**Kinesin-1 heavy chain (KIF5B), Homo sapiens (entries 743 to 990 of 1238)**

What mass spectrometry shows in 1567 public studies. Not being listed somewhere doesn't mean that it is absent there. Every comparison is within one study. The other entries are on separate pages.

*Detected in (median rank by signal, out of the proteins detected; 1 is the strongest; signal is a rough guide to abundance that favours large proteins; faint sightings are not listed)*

H460 cells — #1200 of 4800 (2 studies, 980 to 1500)
thymus — #1000 of 3100 (1 study)
bone marrow leukemic blasts — #840 of 2200 (1 study)
interventricular septum — #1300 of 5400 (1 study)
skeletal muscle fibers — #840 of 2200 (7 studies, 610 to 1500)
induced hepatocytes — #1400 of 5900 (1 study)
MM.1S cells — #1400 of 5600 (8 studies, middle half 710 to 1600)
jejunal mucosa — #1500 of 6400 (1 study)
maternal-fetal contact region — #640 of 1200 (1 study)
exocrine pancreas — #1400 of 5800 (2 studies, 1000 to 1800)
iPSC-derived skeletal muscle cells — #640 of 1200 (1 study)
substantia nigra — #1300 of 4800 (3 studies, 1000 to 1300)
lateral ganglionic eminence — #520 of 770 (1 study)
2102Ep cells — #1100 of 3200 (1 study)
tear fluid and conjunctival cells — #620 of 1100 (1 study)
HGEK-16 gingival keratinocytes (Homo sapiens with Aggregatibacter aphrophilus with Aggregatibacter actinomycetemcomitans) — #1100 of 3300 (1 study)
hepatic progenitor cells — #1100 of 3400 (1 study)
distal colon — #760 of 1600 (1 study)
subplate — #550 of 830 (1 study)
trigeminal ganglion — #920 of 2300 (1 study)
proximal colon — #760 of 1600 (1 study)
conventional CD4+ T cells — #1100 of 3000 (1 study)
MDA-MB-415 cells — #1200 of 4000 (1 study)
Merkel cell carcinoma xenograft tumor (Homo sapiens with Mus musculus) — #2000 of 11000 (1 study)
mural thrombus — #810 of 1700 (1 study)
pancreatic stroma — #880 of 2000 (1 study)
bone marrow — #1200 of 3800 (2 studies, 630 to 1800)
ocular surface — #780 of 1600 (1 study)
glioblastoma stem cells — #1100 of 2900 (2 studies, 500 to 1600)
terminal ileum — #770 of 1500 (1 study)
3D intestinal model — #650 of 1100 (1 study)
diffuse intrinsic pontine glioma cells — #1000 of 2600 (1 study)
cardiac microtissue — #1100 of 3300 (1 study)
BT12 cells — #960 of 2400 (1 study)
hepatocyte-like cells — #1100 of 3300 (1 study)
mobilized peripheral blood CD34+ cells — #1800 of 8300 (1 study)
skeletal muscle — #990 of 2400 (12 studies, middle half 740 to 1200)
CD3+ T cells — #1100 of 3100 (1 study)
HCT-15 cells — #1500 of 5900 (2 studies, 720 to 2400)
pheochromocytoma cells — #1200 of 3600 (1 study)
menstrual blood-derived mesenchymal stem cells — #720 of 1300 (1 study)
HepaRG cells — #950 of 2200 (3 studies, 590 to 980)
temporal cortex — #1400 of 4800 (2 studies, 1100 to 1700)
blastocyst — #1500 of 5800 (1 study)
uterosacral ligament — #600 of 870 (1 study)
dermis — #980 of 2300 (3 studies, 350 to 1000)
ReN-derived astrocytes — #990 of 2300 (1 study)
QH cells — #1200 of 3500 (1 study)
seminal vesicle — #880 of 1800 (1 study)
skull bone marrow — #1400 of 4300 (1 study)
amnion — #950 of 2100 (1 study)
Huh-7 Lunet cells — #1100 of 2700 (1 study)
heart — #1200 of 3500 (4 studies, 340 to 1400)
AML blasts — #1600 of 5800 (2 studies, 1100 to 2000)
HK-2 cells — #1400 of 4600 (2 studies, 540 to 2300)
prostate — #1100 of 2500 (3 studies, 590 to 1400)
nasal secretions — #780 of 1400 (1 study)
vertebra — #1600 of 5700 (1 study)
pelvis — #1600 of 5400 (1 study)
embryo — #730 of 1200 (1 study)
LN-18 cells — #1000 of 2300 (1 study)
cerebellar cortex — #730 of 1100 (2 studies, 490 to 970)
HEL cells — #1600 of 5500 (1 study)
saliva — #760 of 1200 (1 study)
skull — #1400 of 4200 (2 studies, 1200 to 1600)
CD34+ bone marrow cells — #1400 of 4100 (1 study)
SeAx cells — #1300 of 3500 (1 study)
right atrial appendage — #1400 of 3900 (1 study)
brainstem — #1400 of 4000 (1 study)
appendix — #1000 of 2000 (1 study)
adipose-derived stem cells — #1200 of 3100 (1 study)
intestine — #1000 of 2200 (1 study)
meninges — #1200 of 2800 (2 studies, 1000 to 1300)
liver — #1500 of 4700 (19 studies, middle half 980 to 2100)
CD8+ T cells — #1100 of 2400 (4 studies, 550 to 1600)
OMM2.3 cells — #1300 of 3300 (1 study)
circulating osteoprogenitor cells — #1200 of 2900 (1 study)
aortic valve — #1500 of 3800 (1 study)
muscle-tendon tissue — #1300 of 3000 (1 study)
bone marrow plasma cells — #1500 of 3900 (1 study)
MDA-MB-436 cells — #980 of 1600 (1 study)
thyroid — #1100 of 2100 (2 studies, 830 to 1400)
placenta — #990 of 1600 (3 studies, 660 to 1400)
left ventricle myocardium — #1300 of 2700 (2 studies, 720 to 1900)
lymph node — #1100 of 2000 (1 study)
thrombus — #1000 of 1800 (2 studies, 790 to 1300)
oral squamous cell carcinoma tissue — #1000 of 1700 (1 study)
H1975 cells — #1400 of 3000 (1 study)
CuFi-5 cells — #1500 of 3700 (1 study)
tonsil — #1500 of 3600 (2 studies, 1400 to 1700)
sputum — #1200 of 2200 (2 studies, 1200 to 1300)
IMR-32 cells — #1500 of 3200 (1 study)
urine — #1300 of 2300 (1 study)
NCH82 cells — #1300 of 2600 (1 study)
bile duct — #1800 of 4600 (1 study)
myocardium — #1400 of 2800 (1 study)
nasal mucosa — #1700 of 4000 (1 study)
type 1 skeletal muscle fibers — #1200 of 1900 (1 study)
lung alveoli — #1100 of 1700 (1 study)
primary hepatocytes — #2000 of 5400 (2 studies, 2000 to 2100)
amygdala — #1200 of 1700 (1 study)
type 2 skeletal muscle fibers — #1200 of 1900 (1 study)
carotid artery — #1400 of 2200 (1 study)
dentate gyrus — #2100 of 4900 (1 study)
umbilical cord blood — #1400 of 2200 (1 study)
melanoma tumor — #1600 of 2700 (1 study)
OV231 cells — #2700 of 7200 (1 study)
hematopoietic stem cells — #1900 of 3500 (1 study)
chronic lymphocytic leukemia cells — #2000 of 3800 (3 studies, 1000 to 2200)
HBLAK cells — #1600 of 2400 (1 study)
hepatocyte spheroids — #1900 of 3400 (2 studies, 1800 to 2000)
PEO1 cells — #2600 of 6300 (1 study)
hepatocytes — #2200 of 4300 (6 studies, 1700 to 2800)
sensorimotor cortex — #1900 of 3200 (1 study)
middle temporal gyrus — #1900 of 3200 (1 study)
amniotic fluid cells — #1800 of 2700 (1 study)
monocytes (Homo sapiens with Zika virus) — #1900 of 2800 (1 study)
Purkinje cells — #2100 of 3400 (1 study)
pluripotent stem cells — #2800 of 5600 (1 study)
rectal cancer — #2400 of 4000 (1 study)
imBMEP-A cells — #2300 of 3500 (1 study)
intracellular in epithelial cells (Pseudomonas aeruginosa with Homo sapiens) — #2700 of 4200 (1 study)

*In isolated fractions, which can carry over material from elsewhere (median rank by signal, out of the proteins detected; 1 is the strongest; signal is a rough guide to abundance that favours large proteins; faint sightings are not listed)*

endothelial cells, extracellular vesicles — #32 of 1100 (1 study)
Huh7 cells, cytoplasm — #82 of 5700 (1 study)
seminal plasma, extracellular vesicles — #57 of 2200 (1 study)
fibroblasts, cytosol — #110 of 6100 (1 study)
fibroblasts, cytosol (Homo sapiens with Murine respirovirus) — #120 of 5900 (1 study)
iPSC-derived cortical neurons, insoluble fraction — #100 of 3200 (1 study)
DiFi cells, extracellular nanoparticles — #73 of 1300 (1 study)
LAPC-4 cells, extracellular vesicles — #200 of 5600 (1 study)
primary NK cells, extracellular vesicles — #110 of 1700 (1 study)
MDA-MB-231 cells, sheddome supernatant — #120 of 2100 (1 study)
iPSC-derived astrocytes, extracellular vesicles (Homo sapiens with JC polyomavirus) — #190 of 3600 (1 study)
iPSC-derived astrocytes, extracellular vesicles — #190 of 3600 (1 study)
appendix, lysosome-enriched fraction — #150 of 2100 (1 study)
HEK293 cells, soluble fraction — #220 of 4300 (1 study)
MRC-5 cells, membranes — #100 of 870 (1 study)
Expi293F cells, extracellular vesicles — #210 of 2900 (1 study)
spinal cord, synaptoneurosomes — #290 of 5500 (1 study)
cancer-associated fibroblasts, culture medium — #260 of 4100 (1 study)
MCF-7 cells, extracellular vesicles — #190 of 2100 (3 studies, 100 to 700)
SH-SY5Y cells, mitochondria — #230 of 3000 (1 study)
HIPEC cells, extracellular vesicles — #210 of 2200 (1 study)
K562 cells, lysosomal insoluble fraction — #270 of 3600 (1 study)
HBEC34-KT cells, culture medium — #320 of 5000 (1 study)
HIPEC cells, extracellular vesicles (Homo sapiens with Human betaherpesvirus 5) — #220 of 2300 (1 study)
vascular smooth muscle cells, extracellular vesicles — #230 of 2300 (2 studies, 91 to 370)
lung cancer cell lines, culture medium — #310 of 4100 (1 study)
retinal pigment epithelium, mitochondria-enriched fraction — #320 of 4100 (1 study)
MDA-MB-231 cells, culture medium — #270 of 2800 (2 studies, 170 to 360)
PANC-1 cells, extracellular vesicles — #250 of 2500 (1 study)
fibroblasts, organelles (Homo sapiens with Murine respirovirus) — #420 of 6700 (1 study)
fibroblasts, organelles — #420 of 6700 (1 study)
U2OS cells, mitochondria — #240 of 2100 (1 study)
UM-UC-3 cells, extracellular matrix — #130 of 650 (1 study)
HCT116 cells, cytoplasm — #290 of 3000 (2 studies, 100 to 480)
brain, sarkosyl-insoluble fraction — #260 of 2500 (1 study)
pancreatic cancer cell lines, culture medium — #350 of 4100 (1 study)
K562 cells, NP-40-soluble fraction — #400 of 5400 (1 study)
MIA PaCa-2 cells, soluble fraction — #260 of 2000 (1 study)
LNCaP cells, extracellular vesicles — #360 of 3800 (1 study)
colorectal cancer cell lines, culture medium — #380 of 4100 (1 study)
RPE1 cells, chromatin — #410 of 4600 (1 study)
engineered vascular tissue, soluble extract — #550 of 8100 (1 study)
KM12L4a cells, culture medium — #320 of 2700 (1 study)
HEK293T cells, lysosomes — #330 of 2700 (1 study)
fetal cortex cerebroids, insoluble extracellular matrix fraction — #320 of 2500 (1 study)
HNSCC cell lines, culture medium — #350 of 3000 (1 study)
engineered vascular tissue, ECM-enriched extract (guanidine) — #570 of 7800 (1 study)
MDA-MB-231 cells, extracellular vesicles — #280 of 1800 (2 studies, 200 to 360)
H522 cells, culture medium — #230 of 1300 (1 study)
Jurkat cells, extracellular vesicles — #430 of 4100 (2 studies, 290 to 570)
MT-2 cells, culture medium (Homo sapiens with human T-lymphotropic virus 1) — #200 of 830 (1 study)
HEK293F cells, cytosol — #370 of 2900 (1 study)
endothelial cell-pericyte junctions, cell-cell junctions — #180 of 630 (1 study)
Ewing sarcoma xenograft tumors, plasma membrane (Homo sapiens with Mus musculus) — #300 of 1800 (1 study)
iPSC-derived astrocytes, culture medium — #410 of 3100 (1 study)
MDA-MB-231 cells, cytosol — #470 of 4200 (1 study)
aorta, heparin cation exchange peak — #320 of 1900 (1 study)
virions (Human betaherpesvirus 5 with Homo sapiens) — #350 of 2300 (2 studies, 260 to 440)
HUVEC, culture medium — #410 of 3100 (1 study)
metastatic melanoma tissue, extracellular vesicles — #580 of 6000 (1 study)
trophectoderm stem cells, extracellular vesicles — #360 of 2300 (1 study)
cerebral cortex, sarkosyl-insoluble fraction — #320 of 1800 (1 study)
brain microvascular endothelial cells, extracellular vesicles (Homo sapiens with Escherichia coli) — #260 of 1200 (1 study)
Caco-2 cells, membranes — #390 of 2600 (1 study)
MIHA cells, extracellular vesicles — #320 of 1800 (1 study)
HEK293F cells, cytoplasm — #580 of 5700 (1 study)
iPSC-derived cardiac fibroblast matrix, decellularized extracellular matrix — #580 of 5700 (1 study)
myotubes, culture medium — #390 of 2500 (1 study)
MDA-MB-231 cells, nucleus — #530 of 4600 (1 study)
middle frontal gyrus, membranes — #320 of 1700 (1 study)
Huh7 cells, culture medium — #300 of 1400 (1 study)
IMR-90 cells, insoluble fraction — #680 of 7300 (1 study)
brain microvessels, microvessels — #320 of 1600 (1 study)
fetal cortex cerebroids, soluble ECM fraction — #430 of 2800 (1 study)
MHCC97L cells, extracellular vesicles — #310 of 1500 (1 study)
MOLM-14 cells, extracellular vesicles — #430 of 2800 (1 study)
glioblastoma cells, culture medium — #390 of 2300 (2 studies, 290 to 500)
LN-308 cells, culture medium — #270 of 1100 (1 study)
PNT2 cells, membranes — #450 of 3000 (1 study)
nasal epithelial cells, mucus — #520 of 4000 (1 study)
bronchial epithelial cells, mucus — #520 of 4000 (1 study)
kidney organoids, cellular fraction — #540 of 4100 (1 study)
cerebral cortex, microvessels — #660 of 6100 (1 study)
PC-3 cells, extracellular vesicles — #510 of 3600 (1 study)
HEK293 cells, cytosol — #400 of 2200 (2 studies, 240 to 560)
HEK293T cells, FUS droplets — #420 of 2400 (1 study)
brain microvascular endothelial cells, culture medium — #350 of 1700 (1 study)
MHCCLM3 cells, extracellular vesicles — #330 of 1500 (1 study)
HEK293T cells, microsomes — #700 of 6400 (1 study)
MDA-MB-468 cells, culture medium — #430 of 2400 (1 study)
fetal cortex cerebroids, cellular CHAPS-soluble fraction — #470 of 2700 (1 study)
MIA PaCa-2 cells, culture medium — #460 of 2600 (2 studies, 380 to 530)
breast fibroblasts, extracellular vesicles — #310 of 1100 (1 study)
brain microvascular endothelial cells, extracellular vesicles — #420 of 2200 (2 studies, 300 to 550)
HEK293 cells, culture medium — #460 of 2500 (1 study)
blood plasma, depleted of abundant proteins — #510 of 3100 (2 studies, 120 to 900)
urine, extracellular vesicles — #340 of 1400 (2 studies, 320 to 360)
cancer-associated myofibroblasts, culture medium — #290 of 1000 (1 study)
trophectoderm stem cells, nanovesicles — #420 of 2100 (1 study)
HEK293T cells, gel filtration complex fractions — #360 of 1500 (1 study)
pancreatic stellate cells, culture medium — #430 of 2100 (1 study)
U2OS cells, SDS-insoluble fraction — #300 of 1000 (1 study)
A549 cells, culture medium — #360 of 1400 (1 study)
C-33 A cells, cytoplasm — #460 of 2300 (1 study)
HUVEC, extracellular matrix deposit — #400 of 1700 (1 study)
RKO cells, culture medium — #460 of 2200 (1 study)
cerebral cortex, synaptoneurosomes — #710 of 5400 (1 study)
breast adipose tissue, extracellular vesicles — #460 of 2300 (1 study)
hippocampus, lysis buffer extract — #650 of 4300 (1 study)
neutrophils, cytosol — #390 of 1500 (1 study)
pancreatic ductal adenocarcinoma cells, secretome — #580 of 3100 (1 study)
pancreatic stellate cells, cell surface — #440 of 1800 (1 study)
brain white matter, myelin — #720 of 4600 (1 study)
white matter, extracellular vesicles — #640 of 3500 (1 study)
HAP1 cells, nucleus — #540 of 2400 (1 study)
BEAS-2B cells, cytoplasm — #690 of 3800 (1 study)
K562 cells, lysosomes — #680 of 3700 (1 study)
A549 cells, early endosomes (Homo sapiens with Influenza A virus) — #1000 of 7400 (1 study)
RPE1 cells, DNA-protein cross-links — #550 of 2200 (1 study)
kidney organoids, extracellular matrix — #700 of 3500 (1 study)
foreskin fibroblasts, cytoplasm — #900 of 5900 (1 study)
apoptotic bodies, extracellular vesicles — #560 of 2200 (1 study)
retina, RIPA buffer extract — #810 of 4600 (1 study)
AC16 cells, extracellular vesicles — #540 of 2000 (1 study)
virions (Zaire ebolavirus with Homo sapiens) — #700 of 3300 (1 study)
HCT116 cells, membranes — #690 of 3100 (2 studies, 680 to 690)